Title: pap1 AP-1-like transcription factor, Schizosaccharomyces pombe [Q01663]

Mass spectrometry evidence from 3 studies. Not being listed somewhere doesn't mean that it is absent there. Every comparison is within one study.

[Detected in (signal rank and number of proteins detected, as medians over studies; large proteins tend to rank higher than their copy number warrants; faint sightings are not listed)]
cultured cells	no. 2100 of 3600 (1 study)

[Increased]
phosphate-free medium for 4 h vs before starvation, in Schizosaccharomyces pombe whole-cell lysates: 1.6x
phosphate-free medium for 8 h vs before starvation, in Schizosaccharomyces pombe whole-cell lysates: 1.9x
phosphate-free medium for 12 h vs before starvation, in Schizosaccharomyces pombe whole-cell lysates: 1.8x
phosphate-free medium for 24 h vs before starvation, in Schizosaccharomyces pombe whole-cell lysates: 2x

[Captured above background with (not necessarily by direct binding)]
GFP-CENP-A (Cnp1) pull-down vs untagged control, in anti-GFP pull-downs of MNase-solubilized chromatin from fission yeast cells: 32x (n=4)
Ino80-3HA pull-down vs untagged control, in anti-HA pull-downs from fission yeast cells: quantified only in Ino80-HA bait (n=3)